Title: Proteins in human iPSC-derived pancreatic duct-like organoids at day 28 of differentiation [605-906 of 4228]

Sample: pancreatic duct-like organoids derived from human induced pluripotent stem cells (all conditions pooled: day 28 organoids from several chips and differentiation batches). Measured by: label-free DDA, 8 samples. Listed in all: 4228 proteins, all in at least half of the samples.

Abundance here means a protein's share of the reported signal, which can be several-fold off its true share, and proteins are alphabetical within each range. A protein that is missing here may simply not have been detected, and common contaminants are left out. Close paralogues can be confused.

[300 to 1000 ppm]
Symbol,Protein id,Protein
CALB1,P05937,Calbindin
CASP3,P42574,Caspase-3
CD2AP,Q9Y5K6,CD2-associated protein
CDC37,Q16543,Hsp90 co-chaperone Cdc37
CIRBP,Q14011,Cold-inducible RNA-binding protein
CLIC4,Q9Y696,Chloride intracellular channel protein 4
CYB5R3,P00387,NADH-cytochrome b5 reductase 3
CYC1,P08574,"Cytochrome c1, heme protein, mitochondrial"
DARS1,P14868,"Aspartate--tRNA ligase, cytoplasmic"
EIF3E,P60228,Eukaryotic translation initiation factor 3 subunit E
EIF4G1,Q04637,Eukaryotic translation initiation factor 4 gamma 1
ETFB,P38117,Electron transfer flavoprotein subunit beta
FKBP9,O95302,Peptidyl-prolyl cis-trans isomerase FKBP9
FUBP1,Q96AE4,Far upstream element-binding protein 1
FUS,P35637,RNA-binding protein FUS
GALC,P54803,Galactocerebrosidase
GLRX3,O76003,Glutaredoxin-3
GSR,P00390,"Glutathione reductase, mitochondrial"
GSTK1,Q9Y2Q3,Glutathione S-transferase kappa 1
HNRNPH3,P31942,Heterogeneous nuclear ribonucleoprotein H3
HP1BP3,Q5SSJ5,Heterochromatin protein 1-binding protein 3
LAMA1,P25391,Laminin subunit alpha-1
LAMB1,P07942,Laminin subunit beta-1
LARS1,Q9P2J5,"Leucine--tRNA ligase, cytoplasmic"
LETM1,O95202,Mitochondrial proton/calcium exchanger protein
LSS,P48449,Lanosterol synthase
MACROH2A1,O75367,Core histone macro-H2A.1
MANBA,O00462,Beta-mannosidase
MOGS,Q13724,Mannosyl-oligosaccharide glucosidase
MOV10,Q9HCE1,Helicase MOV-10
MTCH2,Q9Y6C9,Mitochondrial carrier homolog 2
MYOF,Q9NZM1,Myoferlin
NAGK,Q9UJ70,N-acetyl-D-glucosamine kinase
NES,P48681,Nestin
PDLIM5,Q96HC4,PDZ and LIM domain protein 5
PGM1,P36871,Phosphoglucomutase-1
PSMA3,P25788,Proteasome subunit alpha type-3
PSMB2,P49721,Proteasome subunit beta type-2
PSMB4,P28070,Proteasome subunit beta type-4
PSMD8,P48556,26S proteasome non-ATPase regulatory subunit 8
PTK2,Q05397,Focal adhesion kinase 1
QARS1,P47897,Glutamine--tRNA ligase
RBP1,P09455,Retinol-binding protein 1
RPL23,P62829,Large ribosomal subunit protein uL14
RPS11,P62280,Small ribosomal subunit protein uS17
RPS14,P62263,Small ribosomal subunit protein uS11
RPS15,P62841,Small ribosomal subunit protein uS19
RPS16,P62249,Small ribosomal subunit protein uS9
RPS17,P08708,Small ribosomal subunit protein eS17
S100A13,Q99584,Protein S100-A13
SEC31A,O94979,Protein transport protein Sec31A
SF3A1,Q15459,Splicing factor 3A subunit 1
SFXN3,Q9BWM7,Sideroflexin-3
SNRPB,P14678,Small nuclear ribonucleoprotein-associated proteins B and B'
STAT1,P42224,Signal transducer and activator of transcription 1-alpha/beta
TFRC,P02786,Transferrin receptor protein 1
TMEM43,Q9BTV4,Transmembrane protein 43
TSN,Q15631,Translin
TSPAN6,O43657,Tetraspanin-6
UBR4,Q5T4S7,E3 ubiquitin-protein ligase UBR4
XPNPEP1,Q9NQW7,Xaa-Pro aminopeptidase 1

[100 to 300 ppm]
Symbol,Accession,Protein name
ACADS,P16219,"Short-chain specific acyl-CoA dehydrogenase, mitochondrial"
ACAT1,P24752,"Acetyl-CoA acetyltransferase, mitochondrial"
ACOX1,Q15067,Peroxisomal acyl-coenzyme A oxidase 1
ACTL6A,O96019,Actin-like protein 6A
AGO2,Q9UKV8,Protein argonaute-2
AGPS,O00116,"Alkyldihydroxyacetonephosphate synthase, peroxisomal"
AHSA1,O95433,Activator of 90 kDa heat shock protein ATPase homolog 1
AKR1B1,P15121,Aldo-keto reductase family 1 member B1
AKR7A2,O43488,Aflatoxin B1 aldehyde reductase member 2
AP1G1,O43747,AP-1 complex subunit gamma-1
AP2A1,O95782,AP-2 complex subunit alpha-1
AP2A2,O94973,AP-2 complex subunit alpha-2
API5,Q9BZZ5,Apoptosis inhibitor 5
APRT,P07741,Adenine phosphoribosyltransferase
ARHGAP1,Q07960,Rho GTPase-activating protein 1
ARHGAP17,Q68EM7,Rho GTPase-activating protein 17
ARPC1A,Q92747,Actin-related protein 2/3 complex subunit 1A
ARPC3,O15145,Actin-related protein 2/3 complex subunit 3
ASPH,Q12797,Aspartyl/asparaginyl beta-hydroxylase
ATP1B1,P05026,Sodium/potassium-transporting ATPase subunit beta-1
ATP5MG,O75964,"ATP synthase F(0) complex subunit g, mitochondrial"
ATP5PB,P24539,"ATP synthase peripheral stalk subunit b, mitochondrial"
ATP6V0D1,P61421,V-type proton ATPase subunit d 1
ATP6V1C1,P21283,V-type proton ATPase subunit C 1
ATP6V1E1,P36543,V-type proton ATPase subunit E 1
AZGP1,P25311,Zinc-alpha-2-glycoprotein
BASP1,P80723,Brain acid soluble protein 1
BAX,Q07812,Apoptosis regulator BAX
BDH2,Q9BUT1,Dehydrogenase/reductase SDR family member 6
C1QBP,Q07021,"Complement component 1 Q subcomponent-binding protein, mitochondrial"
CAB39,Q9Y376,Calcium-binding protein 39
CALD1,Q05682,Caldesmon
CALU,O43852,Calumenin
CAMK2D,Q13557,Calcium/calmodulin-dependent protein kinase type II subunit delta
CAPG,P40121,Macrophage-capping protein
CAPZA2,P47755,F-actin-capping protein subunit alpha-2
CD59,P13987,CD59 glycoprotein
CDK5RAP3,Q96JB5,CDK5 regulatory subunit-associated protein 3
CGN,Q9P2M7,Cingulin
CHD4,Q14839,Chromodomain-helicase-DNA-binding protein 4
CHMP4B,Q9H444,Charged multivesicular body protein 4b
CLDN6,P56747,Claudin-6
CMPK1,P30085,UMP-CMP kinase
CNP,P09543,"2',3'-cyclic-nucleotide 3'-phosphodiesterase"
COL18A1,P39060,Collagen alpha-1(XVIII) chain
COMT,P21964,Catechol O-methyltransferase
COPE,O14579,Coatomer subunit epsilon
COPS4,Q9BT78,COP9 signalosome complex subunit 4
CORO1B,Q9BR76,Coronin-1B
CPS1,P31327,"Carbamoyl-phosphate synthase [ammonia], mitochondrial"
CPVL,Q9H3G5,Probable serine carboxypeptidase CPVL
CRABP1,P29762,Cellular retinoic acid-binding protein 1
CSDE1,O75534,Cold shock domain-containing protein E1
CUX1,Q13948,Protein CASP
CYB5A,P00167,Cytochrome b5
CYP51A1,Q16850,Lanosterol 14-alpha demethylase
DAD1,P61803,Dolichyl-diphosphooligosaccharide--protein glycosyltransferase subunit DAD1
DBN1,Q16643,Drebrin
DCXR,Q7Z4W1,L-xylulose reductase
DDAH2,O95865,Putative hydrolase DDAH2
DDX6,P26196,Probable ATP-dependent RNA helicase DDX6
DHCR7,Q9UBM7,7-dehydrocholesterol reductase
DLST,P36957,"Dihydrolipoyllysine-residue succinyltransferase component of 2-oxoglutarate dehydrogenase complex, mitochondrial"
DNAJB11,Q9UBS4,DnaJ homolog subfamily B member 11
DNM2,P50570,Dynamin-2
DPYSL3,Q14195,Dihydropyrimidinase-related protein 3
DSG2,Q14126,Desmoglein-2
DYNC1I2,Q13409,Cytoplasmic dynein 1 intermediate chain 2
ECI1,P42126,"Enoyl-CoA delta isomerase 1, mitochondrial"
EEA1,Q15075,Early endosome antigen 1
EHD1,Q9H4M9,EH domain-containing protein 1
EIF2B1,Q14232,Translation initiation factor eIF2B subunit alpha
EIF2S1,P05198,Eukaryotic translation initiation factor 2 subunit 1
EIF2S3,P41091,Eukaryotic translation initiation factor 2 subunit 3
EIF3C,Q99613,Eukaryotic translation initiation factor 3 subunit C
EIF3F,O00303,Eukaryotic translation initiation factor 3 subunit F
EIF3H,O15372,Eukaryotic translation initiation factor 3 subunit H
EIF3L,Q9Y262,Eukaryotic translation initiation factor 3 subunit L
EIF3M,Q7L2H7,Eukaryotic translation initiation factor 3 subunit M
EIF4A2,Q14240,Eukaryotic initiation factor 4A-II
EIF4G2,P78344,Eukaryotic translation initiation factor 4 gamma 2
EMC1,Q8N766,ER membrane protein complex subunit 1
EML4,Q9HC35,Echinoderm microtubule-associated protein-like 4
ERAP1,Q9NZ08,Endoplasmic reticulum aminopeptidase 1
ERGIC1,Q969X5,Endoplasmic reticulum-Golgi intermediate compartment protein 1
ERLIN2,O94905,Erlin-2
FABP5,Q01469,Fatty acid-binding protein 5
FAM3C,Q92520,Protein FAM3C
FARSB,Q9NSD9,Phenylalanine--tRNA ligase beta subunit
FKBP3,Q00688,Peptidyl-prolyl cis-trans isomerase FKBP3
FLNC,Q14315,Filamin-C
FLOT2,Q14254,Flotillin-2
FUCA1,P04066,Tissue alpha-L-fucosidase
FUCA2,Q9BTY2,Plasma alpha-L-fucosidase
G3BP1,Q13283,Ras GTPase-activating protein-binding protein 1
GDI1,P31150,Rab GDP dissociation inhibitor alpha
GGCT,O75223,Gamma-glutamylcyclotransferase
GLS,O94925,"Glutaminase kidney isoform, mitochondrial"
GMPS,P49915,GMP synthase [glutamine-hydrolyzing]
GNAI2,P04899,Guanine nucleotide-binding protein G(i) subunit alpha-2
GNB1,P62873,Guanine nucleotide-binding protein G(I)/G(S)/G(T) subunit beta-1
GRHPR,Q9UBQ7,Glyoxylate reductase/hydroxypyruvate reductase
GTF2I,P78347,General transcription factor II-I
HNRNPAB,Q99729,Heterogeneous nuclear ribonucleoprotein A/B
HNRNPH2,P55795,Heterogeneous nuclear ribonucleoprotein H2
HSDL2,Q6YN16,Hydroxysteroid dehydrogenase-like protein 2
HSPA2,P54652,Heat shock-related 70 kDa protein 2
HSPG2,P98160,Basement membrane-specific heparan sulfate proteoglycan core protein
HSPH1,Q92598,Heat shock protein 105 kDa
IGF2BP3,O00425,Insulin-like growth factor 2 mRNA-binding protein 3
IPO9,Q96P70,Importin-9
IQGAP2,Q13576,Ras GTPase-activating-like protein IQGAP2
IST1,P53990,IST1 homolog
IVL,P07476,Involucrin
KIF1A,Q12756,Kinesin-like protein KIF1A
KRT7,P08729,"Keratin, type II cytoskeletal 7"
LCP1,P13796,Plastin-2
LGALS3BP,Q08380,Galectin-3-binding protein
LONP1,P36776,"Lon protease homolog, mitochondrial"
LRBA,P50851,Lipopolysaccharide-responsive and beige-like anchor protein
LYPLA2,O95372,Acyl-protein thioesterase 2
MAP4,P27816,Microtubule-associated protein 4
MARCKSL1,P49006,MARCKS-related protein
MARS1,P56192,"Methionine--tRNA ligase, cytoplasmic"
MAT2A,P31153,S-adenosylmethionine synthase isoform type-2
MCM4,P33991,DNA replication licensing factor MCM4
MCM6,Q14566,DNA replication licensing factor MCM6
MCM7,P33993,DNA replication licensing factor MCM7
MEST,Q5EB52,Mesoderm-specific transcript homolog protein
MGST3,O14880,"Glutathione S-transferase 3, mitochondrial"
MSN,P26038,Moesin
MTAP,Q13126,S-methyl-5'-thioadenosine phosphorylase
MYO1B,O43795,Unconventional myosin-Ib
NAGA,P17050,Alpha-N-acetylgalactosaminidase
NAP1L4,Q99733,Nucleosome assembly protein 1-like 4
NAXE,Q8NCW5,NAD(P)H-hydrate epimerase
NCKAP1,Q9Y2A7,Nck-associated protein 1
NCSTN,Q92542,Nicastrin
NDUFA10,O95299,"NADH dehydrogenase [ubiquinone] 1 alpha subcomplex subunit 10, mitochondrial"
NDUFB10,O96000,NADH dehydrogenase [ubiquinone] 1 beta subcomplex subunit 10
NDUFS3,O75489,"NADH dehydrogenase [ubiquinone] iron-sulfur protein 3, mitochondrial"
NEU1,Q99519,Sialidase-1
NEU2,Q9Y3R4,Sialidase-2
NIBAN2,Q96TA1,Protein Niban 2
NSDHL,Q15738,"Sterol-4-alpha-carboxylate 3-dehydrogenase, decarboxylating"
NUP210,Q8TEM1,Nuclear pore membrane glycoprotein 210
NUP93,Q8N1F7,Nuclear pore complex protein Nup93
PA2G4,Q9UQ80,Proliferation-associated protein 2G4
PACSIN3,Q9UKS6,Protein kinase C and casein kinase substrate in neurons protein 3
PAFAH1B1,P43034,Platelet-activating factor acetylhydrolase IB subunit beta
PCCB,P05166,"Propionyl-CoA carboxylase beta chain, mitochondrial"
PDCD6,O75340,Programmed cell death protein 6
PDHB,P11177,"Pyruvate dehydrogenase E1 component subunit beta, mitochondrial"
PDLIM1,O00151,PDZ and LIM domain protein 1
PEPD,P12955,Xaa-Pro dipeptidase
PFAS,O15067,Phosphoribosylformylglycinamidine synthase
PFKP,Q01813,"ATP-dependent 6-phosphofructokinase, platelet type"
PGM2,Q96G03,Phosphopentomutase
PGRMC2,O15173,Membrane-associated progesterone receptor component 2
PITPNB,P48739,Phosphatidylinositol transfer protein beta isoform
PLEKHA5,Q9HAU0,Pleckstrin homology domain-containing family A member 5
PPA1,Q15181,Inorganic pyrophosphatase
PPM1G,O15355,Protein phosphatase 1G
PPP1R7,Q15435,Protein phosphatase 1 regulatory subunit 7
PRKAR2A,P13861,cAMP-dependent protein kinase type II-alpha regulatory subunit
PSMA4,P25789,Proteasome subunit alpha type-4
PSMB7,Q99436,Proteasome subunit beta type-7
PSMD14,O00487,26S proteasome non-ATPase regulatory subunit 14
PSMD5,Q16401,26S proteasome non-ATPase regulatory subunit 5
PSMD7,P51665,26S proteasome non-ATPase regulatory subunit 7
PUF60,Q9UHX1,Poly(U)-binding-splicing factor PUF60
RAB10,P61026,Ras-related protein Rab-10
RAB14,P61106,Ras-related protein Rab-14
RALY,Q9UKM9,RNA-binding protein Raly
RANGAP1,P46060,Ran GTPase-activating protein 1
RFC2,P35250,Replication factor C subunit 2
RNPEP,Q9H4A4,Aminopeptidase B
RPL10,P27635,Large ribosomal subunit protein uL16
RPL15,P61313,Large ribosomal subunit protein eL15
RPL18A,Q02543,Large ribosomal subunit protein eL20
RPL22,P35268,Large ribosomal subunit protein eL22
RPL30,P62888,Large ribosomal subunit protein eL30
RPL31,P62899,Large ribosomal subunit protein eL31
RPL4,P36578,Large ribosomal subunit protein uL4
RPL5,P46777,Large ribosomal subunit protein uL18
RPL8,P62917,Large ribosomal subunit protein uL2
RPLP1,P05386,Large ribosomal subunit protein P1
RPS8,P62241,Small ribosomal subunit protein eS8
RTN3,O95197,Reticulon-3
S100P,P25815,Protein S100-P
SAE1,Q9UBE0,SUMO-activating enzyme subunit 1
SAMM50,Q9Y512,Sorting and assembly machinery component 50 homolog
SAR1A,Q9NR31,Small COPII coat GTPase SAR1A
SARS1,P49591,"Serine--tRNA ligase, cytoplasmic"
SEC11A,P67812,Signal peptidase complex catalytic subunit SEC11A
SEC22B,O75396,Vesicle-trafficking protein SEC22b
SEC61A1,P61619,Protein transport protein Sec61 subunit alpha isoform 1
SEPTIN11,Q9NVA2,Septin-11
SEPTIN7,Q16181,Septin-7
SERPINB1,P30740,Leukocyte elastase inhibitor
SF1,Q15637,Splicing factor 1
SF3A3,Q12874,Splicing factor 3A subunit 3
SLC25A11,Q02978,Mitochondrial 2-oxoglutarate/malate carrier protein
SLC25A6,P12236,ADP/ATP translocase 3
SMC3,Q9UQE7,Structural maintenance of chromosomes protein 3
SMS,P52788,Spermine synthase
SNRPD1,P62314,Small nuclear ribonucleoprotein Sm D1
SNRPD2,P62316,Small nuclear ribonucleoprotein Sm D2
SPCS2,Q15005,Signal peptidase complex subunit 2
SPCS3,P61009,Signal peptidase complex subunit 3
SRRT,Q9BXP5,Serrate RNA effector molecule homolog
SRSF1,Q07955,Serine/arginine-rich splicing factor 1
STRAP,Q9Y3F4,Serine-threonine kinase receptor-associated protein
STXBP2,Q15833,Syntaxin-binding protein 2
SUCLA2,Q9P2R7,"Succinate--CoA ligase [ADP-forming] subunit beta, mitochondrial"
SUCLG1,P53597,"Succinate--CoA ligase [ADP/GDP-forming] subunit alpha, mitochondrial"
SUCLG2,Q96I99,"Succinate--CoA ligase [GDP-forming] subunit beta, mitochondrial"
TACSTD2,P09758,Tumor-associated calcium signal transducer 2
TBCD,Q9BTW9,Tubulin-specific chaperone D
TCERG1,O14776,Transcription elongation regulator 1
TECR,Q9NZ01,Very-long-chain enoyl-CoA reductase
TM9SF2,Q99805,Transmembrane 9 superfamily member 2
TM9SF4,Q92544,Transmembrane 9 superfamily member 4
TMED5,Q9Y3A6,Transmembrane emp24 domain-containing protein 5
TMOD3,Q9NYL9,Tropomodulin-3
TNPO1,Q92973,Transportin-1
TOMM22,Q9NS69,Mitochondrial import receptor subunit TOM22 homolog
TOMM40,O96008,Mitochondrial import receptor subunit TOM40 homolog
TOMM70,O94826,Mitochondrial import receptor subunit TOM70
TPM4,P67936,Tropomyosin alpha-4 chain
TRAP1,Q12931,"Heat shock protein 75 kDa, mitochondrial"
TWF1,Q12792,Twinfilin-1
TXN,P10599,Thioredoxin
TXNRD1,Q16881,"Thioredoxin reductase 1, cytoplasmic"
UBA6,A0AVT1,Ubiquitin-like modifier-activating enzyme 6
UPF1,Q92900,Regulator of nonsense transcripts 1
UQCRB,P14927,Cytochrome b-c1 complex subunit 7
USP7,Q93009,Ubiquitin carboxyl-terminal hydrolase 7
VASP,P50552,Vasodilator-stimulated phosphoprotein
VPS26A,O75436,Vacuolar protein sorting-associated protein 26A
VPS4B,O75351,Vacuolar protein sorting-associated protein 4B